# bfrB Bacterioferritin BfrB, Mycobacterium tuberculosis

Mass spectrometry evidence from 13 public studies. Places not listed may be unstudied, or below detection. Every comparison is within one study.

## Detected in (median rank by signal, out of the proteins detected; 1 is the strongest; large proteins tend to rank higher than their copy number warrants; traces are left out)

* cultured cells [rank 71 of 2000 (11 studies, middle half 56 to 160)]

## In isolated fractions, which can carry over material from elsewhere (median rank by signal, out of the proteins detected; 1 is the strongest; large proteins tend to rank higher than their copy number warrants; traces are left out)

* cultured cells, culture medium [rank 48 of 760 (2 studies, 25 to 72)]
* cultured cells, inner membrane domain [rank 82 of 570 (1 study)]

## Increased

* zinc-limited vs zinc-replete medium — Mycobacterium tuberculosis H37Rv cultures in Sauton's medium — 2.2x (n=3)

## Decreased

* corramycin (0.125x MIC, 5 d) vs DMSO — Mycobacterium tuberculosis H37Ra cells grown in 7H9 medium with OADC — 1.5x (n=4)
* acid stress pH 4.5 vs pH 6.5 — culture filtrate of Mycobacterium tuberculosis clinical isolate S169 cultures — 3.5x (n=3)
* streptomycin and telaprevir vs streptomycin alone — cell pellets of Mycobacterium tuberculosis cultures — 2.2x (n=3)
* streptomycin and telaprevir vs streptomycin alone — culture supernatant of Mycobacterium tuberculosis — 1.9x (n=3)